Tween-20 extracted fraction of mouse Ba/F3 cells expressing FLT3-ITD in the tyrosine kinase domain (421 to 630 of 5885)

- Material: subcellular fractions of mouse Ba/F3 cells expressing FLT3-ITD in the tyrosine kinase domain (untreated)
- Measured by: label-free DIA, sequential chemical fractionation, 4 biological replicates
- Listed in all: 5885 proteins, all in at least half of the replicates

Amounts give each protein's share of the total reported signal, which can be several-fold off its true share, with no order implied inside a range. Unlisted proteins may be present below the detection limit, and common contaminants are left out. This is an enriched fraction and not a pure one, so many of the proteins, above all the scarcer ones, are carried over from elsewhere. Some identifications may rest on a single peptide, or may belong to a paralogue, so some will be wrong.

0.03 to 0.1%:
Gene	Accession	Protein	Annotated in
Aifm1	Q9Z0X1	Apoptosis-inducing factor 1, mitochondrial	mitochondrion and cytoplasm
Aldh9a1	Q9JLJ2	4-trimethylaminobutyraldehyde dehydrogenase	cytoplasm and cytosol
Btd	Q8CIF4	Biotinidase	secreted and extracellular space
Capg	P24452	Macrophage-capping protein	nucleus and cytoplasm
Entpd5	Q9WUZ9	Ectonucleoside triphosphate diphosphohydrolase 5	endoplasmic reticulum and secreted
Hacl1	Q9QXE0	2-hydroxyacyl-CoA lyase 1	peroxisome
Lnpk	Q7TQ95	Endoplasmic reticulum junction formation protein lunapark	endoplasmic reticulum
Lrpprc	Q6PB66	Leucine-rich PPR motif-containing protein, mitochondrial	mitochondrion and nucleus
Opa1	P58281	Dynamin-like GTPase OPA1, mitochondrial	mitochondrion
Rab11b	P46638	Ras-related protein Rab-11B	recycling endosome membrane and cytoplasmic vesicle
Rab2a	P53994	Ras-related protein Rab-2A	endoplasmic reticulum and melanosome
Rab6a	P35279	Ras-related protein Rab-6A	Golgi and cytoplasmic vesicle
Rpl23	P62830	Large ribosomal subunit protein uL14	cytoplasm
Rpl7	P14148	Large ribosomal subunit protein uL30	cytoplasm
Srsf6	Q3TWW8	Serine/arginine-rich splicing factor 6	nucleus
Ube2i	P63280	SUMO-conjugating enzyme UBC9	nucleus and cytoplasm
Xpo1	Q6P5F9	Exportin-1	cytoplasm and nucleus
Ywhah	P68510	14-3-3 protein eta	cytoplasm

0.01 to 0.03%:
Gene	Accession	Description	Annotated in
Acad9	Q8JZN5	Complex I assembly factor ACAD9, mitochondrial	mitochondrion
Acadvl	P50544	Very long-chain specific acyl-CoA dehydrogenase, mitochondrial	mitochondrion
Acbd3	Q8BMP6	Golgi resident protein GCP60	Golgi and mitochondrion
Acsl5	Q8JZR0	Long-chain-fatty-acid--CoA ligase 5	mitochondrion and endoplasmic reticulum
Alyref	O08583	THO complex subunit 4	nucleus and cytoplasm
Anxa1	P10107	Annexin A1	nucleus and cytoplasm
Anxa5	P48036	Annexin A5	
Apobr	Q8VBT6	Apolipoprotein B receptor	cell membrane
Arf6	P62331	ADP-ribosylation factor 6	cytoplasm and cytosol
Arfgap1	Q9EPJ9	ADP-ribosylation factor GTPase-activating protein 1	cytoplasm and Golgi
Arpc1b	Q9WV32	Actin-related protein 2/3 complex subunit 1B	cytoplasm and cytoskeleton
Arpc2	Q9CVB6	Actin-related protein 2/3 complex subunit 2	cytoplasm and cytoskeleton
Arpc3	Q9JM76	Actin-related protein 2/3 complex subunit 3	cytoplasm and cytoskeleton
Atic	Q9CWJ9	Bifunctional purine biosynthesis protein ATIC	cytoplasm and cytosol
B2m	P01887	Beta-2-microglobulin	secreted
Banf1	O54962	Barrier-to-autointegration factor	nucleus and chromosome
Bcat2	O35855	Branched-chain-amino-acid aminotransferase, mitochondrial	mitochondrion
Bcl2l1	Q64373	Bcl-2-like protein 1	mitochondrion and nucleus
Bphl	Q8R164	Serine hydrolase BPHL	mitochondrion
Cacybp	Q9CXW3	Calcyclin-binding protein	nucleus and cytoplasm
Cand1	Q6ZQ38	Cullin-associated NEDD8-dissociated protein 1	cytoplasm and nucleus
Cap1	P40124	Adenylyl cyclase-associated protein 1	cell membrane
Capn1	O35350	Calpain-1 catalytic subunit	cytoplasm and cell membrane
Carmil1	Q6EDY6	F-actin-uncapping protein LRRC16A	cytoplasm and cytoskeleton
Cct2	P80314	T-complex protein 1 subunit beta	cytoplasm
Cct3	P80318	T-complex protein 1 subunit gamma	cytoplasm
Cct4	P80315	T-complex protein 1 subunit delta	cytoplasm and melanosome
Cdk1	P11440	Cyclin-dependent kinase 1	nucleus and cytoplasm
Cfp	P11680	Properdin	secreted
Copb2	O55029	Coatomer subunit beta'	cytoplasm and cytosol
Cope	O89079	Coatomer subunit epsilon	cytoplasm and Golgi
Cpne2	P59108	Copine-2	cytoplasm and nucleus
Cpsf6	Q6NVF9	Cleavage and polyadenylation specificity factor subunit 6	nucleus and nucleoplasm
Creld2	Q9CYA0	Protein disulfide isomerase Creld2	endoplasmic reticulum
Ctsd	P18242	Cathepsin D	lysosome and melanosome
Cyb5a	P56395	Cytochrome b5	endoplasmic reticulum and microsome membrane
Dars	Dars		
Dars2	Q8BIP0	Aspartate--tRNA ligase, mitochondrial	mitochondrion
Dazap1	Q9JII5	DAZ-associated protein 1	cytoplasm and nucleus
Desi2	Q9D291	Deubiquitinase DESI2	cytoplasm
Dhrs1	Q99L04	Dehydrogenase/reductase SDR family member 1	endoplasmic reticulum
Dlst	Q9D2G2	Dihydrolipoyllysine-residue succinyltransferase component of 2-oxoglutarate dehydrogenase complex, mitochondrial	mitochondrion and nucleus
Dnaja2	Q9QYJ0	DnaJ homolog subfamily A member 2	membrane
Dnajc10	Q9DC23	DnaJ homolog subfamily C member 10	endoplasmic reticulum
Drap1	Q9D6N5	Dr1-associated corepressor	nucleus
Dstn	Q9R0P5	Destrin	
Dynll2	Q9D0M5	Dynein light chain 2, cytoplasmic	cytoplasm and cytoskeleton
Echs1	Q8BH95	Enoyl-CoA hydratase, mitochondrial	mitochondrion
Eci2	Q9WUR2	Enoyl-CoA delta isomerase 2	mitochondrion and peroxisome
Eef1b	O70251	Elongation factor 1-beta	
Eif4b	Q8BGD9	Eukaryotic translation initiation factor 4B	
Eif4h	Q9WUK2	Eukaryotic translation initiation factor 4H	cytoplasm and perinuclear region
Emilin1	Q99K41	EMILIN-1	secreted and extracellular space
Erh	P84089	Enhancer of rudimentary homolog	nucleus
Esyt2	Q3TZZ7	Extended synaptotagmin-2	cell membrane and endoplasmic reticulum
Ethe1	Q9DCM0	Persulfide dioxygenase ETHE1, mitochondrial	cytoplasm and nucleus
Ezr	P26040	Ezrin	apical cell membrane and cell projection
Fdxr	Q61578	NADPH:adrenodoxin oxidoreductase, mitochondrial	mitochondrion
Fkbp4	P30416	Peptidyl-prolyl cis-trans isomerase FKBP4	cytoplasm and cytosol
Fuca1	Q99LJ1	Tissue alpha-L-fucosidase	lysosome
Fxn	O35943	Frataxin, mitochondrial	mitochondrion and cytoplasm
G6pdx	Q00612	Glucose-6-phosphate 1-dehydrogenase X	cytoplasm and cytosol
Gaa	P70699	Lysosomal alpha-glucosidase	lysosome
Gcsh	Q91WK5	Glycine cleavage system H protein, mitochondrial	mitochondrion
Gnai3	Q9DC51	Guanine nucleotide-binding protein G(i) subunit alpha-3	cytoplasm and cell membrane
Gorasp2	Q99JX3	Golgi reassembly-stacking protein 2	Golgi and endoplasmic reticulum
Gpd1l	Q3ULJ0	Glycerol-3-phosphate dehydrogenase 1-like protein	cytoplasm
Hcfc1	Q61191	Host cell factor 1	nucleus and cytoplasm
Hdgf	P51859	Hepatoma-derived growth factor	nucleus and cytoplasm
Hibch	Q8QZS1	3-hydroxyisobutyryl-CoA hydrolase, mitochondrial	mitochondrion
Hint1	P70349	Adenosine 5'-monophosphoramidase HINT1	cytoplasm and nucleus
Hint2	Q9D0S9	Adenosine 5'-monophosphoramidase HINT2	mitochondrion
Hist1h1e	Hist1h1e		
Hk3	Q3TRM8	Hexokinase-3	
Hmox1	P14901	Heme oxygenase 1	endoplasmic reticulum
Hnrnph2	P70333	Heterogeneous nuclear ribonucleoprotein H2	nucleus and nucleoplasm
Hnrnpr	Hnrnpr		
Hprt1	P00493	Hypoxanthine-guanine phosphoribosyltransferase	cytoplasm
Ifitm2	Q99J93	Interferon-induced transmembrane protein 2	cell membrane and lysosome
Ifitm3	Q9CQW9	Interferon-induced transmembrane protein 3	cell membrane and late endosome membrane
Kpnb1	P70168	Importin subunit beta-1	cytoplasm and nucleus
Kyat3	Q71RI9	Kynurenine--oxoglutarate transaminase 3	
Lap3	Q9CPY7	Cytosol aminopeptidase	cytoplasm
Lgals3bp	Q07797	Galectin-3-binding protein	secreted and extracellular space
Lrrc59	Q922Q8	Leucine-rich repeat-containing protein 59	microsome membrane and endoplasmic reticulum
Lsm3	P62311	U6 snRNA-associated Sm-like protein LSm3	nucleus
Lta4h	P24527	Leukotriene A-4 hydrolase	cytoplasm
Man2b2	O54782	Epididymis-specific alpha-mannosidase	secreted
Manba	Q8K2I4	Beta-mannosidase	lysosome
Matr3	Q8K310	Matrin-3	nucleus
Mcfd2	Q8K5B2	Multiple coagulation factor deficiency protein 2 homolog	endoplasmic reticulum and Golgi
Mcm7	Q61881	DNA replication licensing factor MCM7	nucleus and chromosome
Mogs	Q80UM7	Mannosyl-oligosaccharide glucosidase	endoplasmic reticulum
Mpo	P11247	Myeloperoxidase	lysosome
Mrpl12	Q9DB15	Large ribosomal subunit protein bL12m	mitochondrion
Nap1l1	P28656	Nucleosome assembly protein 1-like 1	nucleus and cytoplasm
Napa	Q9DB05	Alpha-soluble NSF attachment protein	cell membrane
Ndufa2	Q9CQ75	NADH dehydrogenase [ubiquinone] 1 alpha subcomplex subunit 2	mitochondrion
Ndufaf2	Q59J78	NADH dehydrogenase [ubiquinone] 1 alpha subcomplex assembly factor 2	mitochondrion
Ndufv2	Q9D6J6	NADH dehydrogenase [ubiquinone] flavoprotein 2, mitochondrial	mitochondrion
Nenf	Q9CQ45	Neudesin	secreted and extracellular space
Nipsnap1	O55125	Protein NipSnap homolog 1	mitochondrion
Npc2	Q9Z0J0	NPC intracellular cholesterol transporter 2	secreted and endoplasmic reticulum
Npm3	Q9CPP0	Nucleoplasmin-3	nucleus and nucleolus
Nsun2	Q1HFZ0	RNA cytosine C(5)-methyltransferase NSUN2	nucleus and nucleolus
Nudt21	Q9CQF3	Cleavage and polyadenylation specificity factor subunit 5	nucleus and cytoplasm
Nudt7	Q99P30	Peroxisomal coenzyme A diphosphatase NUDT7	peroxisome
Ostf1	Q62422	Osteoclast-stimulating factor 1	cytoplasm
Paics	Q9DCL9	Bifunctional phosphoribosylaminoimidazole carboxylase/phosphoribosylaminoimidazole succinocarboxamide synthetase	
Pgrmc1	O55022	Membrane-associated progesterone receptor component 1	microsome membrane and endoplasmic reticulum
Phgdh	Q61753	D-3-phosphoglycerate dehydrogenase	
Pla2g4a	P47713	Cytosolic phospholipase A2	cytoplasm and Golgi
Plbd2	Q3TCN2	Putative phospholipase B-like 2	lysosome
Plec	Q9QXS1	Plectin	cytoplasm and cytoskeleton
Pofut2	Q8VHI3	GDP-fucose protein O-fucosyltransferase 2	endoplasmic reticulum and Golgi
Ppa1	Q9D819	Inorganic pyrophosphatase	cytoplasm
Ppa2	Q91VM9	Inorganic pyrophosphatase 2, mitochondrial	mitochondrion
Ppp2r1a	Q76MZ3	Serine/threonine-protein phosphatase 2A 65 kDa regulatory subunit A alpha isoform	cytoplasm and nucleus
Prkar2b	P31324	cAMP-dependent protein kinase type II-beta regulatory subunit	cytoplasm and cell membrane
Prpf19	Q99KP6	Pre-mRNA-processing factor 19	nucleus and nucleoplasm
Puf60	Q3UEB3	Poly(U)-binding-splicing factor PUF60	nucleus
Rab18	P35293	Ras-related protein Rab-18	endoplasmic reticulum and Golgi
Rab21	P35282	Ras-related protein Rab-21	endoplasmic reticulum and Golgi
Rab44	Q8CB87	Ras-related protein Rab-44	cell membrane
Rab8a	P55258	Ras-related protein Rab-8A	cell membrane and Golgi
Rabac1	Q9Z0S9	Prenylated Rab acceptor protein 1	cell membrane and cytoplasm
Ranbp1	P34022	Ran-specific GTPase-activating protein	
Rbm39	Q8VH51	RNA-binding protein 39	nucleus
Rhoa	Q9QUI0	Transforming protein RhoA	cell membrane and cytoplasm
Rida	P52760	2-iminobutanoate/2-iminopropanoate deaminase	cytoplasm and nucleus
Rpl19	P84099	Large ribosomal subunit protein eL19	cytoplasm
Rpl21	O09167	Large ribosomal subunit protein eL21	cytoplasm and cytosol
Rpl22	P67984	Large ribosomal subunit protein eL22	cytoplasm
Rpl30	P62889	Large ribosomal subunit protein eL30	cytoplasm
Rpl31	P62900	Large ribosomal subunit protein eL31	cytoplasm
Rpl35	Q6ZWV7	Large ribosomal subunit protein uL29	cytoplasm
Rpl38	Q9JJI8	Large ribosomal subunit protein eL38	cytoplasm
Rpl5	P47962	Large ribosomal subunit protein uL18	cytoplasm and nucleus
Rpl8	P62918	Large ribosomal subunit protein uL2	cytoplasm
Rpn1	Q91YQ5	Dolichyl-diphosphooligosaccharide--protein glycosyltransferase subunit 1	endoplasmic reticulum
Rps11	P62281	Small ribosomal subunit protein uS17	cytoplasm and nucleus
Rps15a	P62245	Small ribosomal subunit protein uS8	cytoplasm and nucleus
Rps16	P14131	Small ribosomal subunit protein uS9	cytoplasm and nucleus
Rps19	Q9CZX8	Small ribosomal subunit protein eS19	cytoplasm and nucleus
Rps2	P25444	Small ribosomal subunit protein uS5	cytoplasm and nucleus
Rps20	P60867	Small ribosomal subunit protein uS10	cytoplasm
Rps4x	P62702	Small ribosomal subunit protein eS4	cytoplasm and nucleus
Rps5	P97461	Small ribosomal subunit protein uS7	cytoplasm and nucleus
Rrp36	Q3UFY0	Ribosomal RNA processing protein 36 homolog	nucleus and nucleolus
Ruvbl1	P60122	RuvB-like 1	nucleus and nucleoplasm
Scin	Q60604	Scinderin	cytoplasm and cytoskeleton
Sdha	Q8K2B3	Succinate dehydrogenase [ubiquinone] flavoprotein subunit, mitochondrial	mitochondrion
Sec23a	Q01405	Protein transport protein Sec23A	cytoplasmic vesicle and copii-coated vesicle membrane
Sec23b	Q9D662	Protein transport protein Sec23B	cytoplasmic vesicle and copii-coated vesicle membrane
Sec24a	Q3U2P1	Protein transport protein Sec24A	cytoplasmic vesicle and copii-coated vesicle membrane
Sec24c	Sec24c		
Sep-07	Sep-07		
Sep-09	Sep-09		
Serhl	Q9EPB5	Serine hydrolase-like protein	cytoplasm and perinuclear region
Sf1	Q64213	Splicing factor 1	nucleus
Sf3b2	Q3UJB0	Splicing factor 3B subunit 2	nucleus
Sfpq	Q8VIJ6	Splicing factor, proline- and glutamine-rich	nucleus and cytoplasm
Slc16a1	P53986	Monocarboxylate transporter 1	cell membrane and basolateral cell membrane
Slc35a4	Q9D321	Probable UDP-sugar transporter protein SLC35A4	Golgi
Snap23	O09044	Synaptosomal-associated protein 23	cell membrane and synapse
Snrpa1	P57784	U2 small nuclear ribonucleoprotein A'	nucleus
Snx1	Q9WV80	Sorting nexin-1	endosome membrane and Golgi
Snx5	Q9D8U8	Sorting nexin-5	endosome and early endosome
Snx6	Q6P8X1	Sorting nexin-6	early endosome membrane and cytoplasmic vesicle
Srm	Q64674	Spermidine synthase	
Srrm2	Q8BTI8	Serine/arginine repetitive matrix protein 2	nucleus
Srsf5	O35326	Serine/arginine-rich splicing factor 5	nucleus
Ssr1	Q9CY50	Translocon-associated protein subunit alpha	endoplasmic reticulum
Ssrp1	Q08943	FACT complex subunit SSRP1	nucleus and chromosome
Tcp1	P11983	T-complex protein 1 subunit alpha	cytoplasm and cytosol
Tfrc	Q62351	Transferrin receptor protein 1	cell membrane and melanosome
Tgm2	P21981	Protein-glutamine gamma-glutamyltransferase 2	cytoplasm and cytosol
Tmx1	Q8VBT0	Thioredoxin-related transmembrane protein 1	endoplasmic reticulum and mitochondrion
Tmx3	Q8BXZ1	Protein disulfide-isomerase TMX3	endoplasmic reticulum
Tor1b	Q9ER41	Torsin-1B	endoplasmic reticulum and nucleus
Tpp1	O89023	Tripeptidyl-peptidase 1	lysosome and melanosome
Trcg1	Q58Y74	Taste receptor cell protein 1	
Tsfm	Q9CZR8	Elongation factor Ts, mitochondrial	mitochondrion
Tubb4b	P68372	Tubulin beta-4B chain	cytoplasm and cytoskeleton
Uba1	Q02053	Ubiquitin-like modifier-activating enzyme 1	cytoplasm and mitochondrion
Ube2l3	P68037	Ubiquitin-conjugating enzyme E2 L3	nucleus and cytoplasm
Vps13c	Q8BX70	Intermembrane lipid transfer protein VPS13C	mitochondrion and lipid droplet
Vps26a	P40336	Vacuolar protein sorting-associated protein 26A	cytoplasm and endosome membrane
Vps29	Q9QZ88	Vacuolar protein sorting-associated protein 29	cytoplasm and membrane
Wdr1	O88342	WD repeat-containing protein 1	cytoplasm and cytoskeleton
Xpnpep1	Q6P1B1	Xaa-Pro aminopeptidase 1	cytoplasm and cytosol
Ywhab	Q9CQV8	14-3-3 protein beta/alpha	cytoplasm and melanosome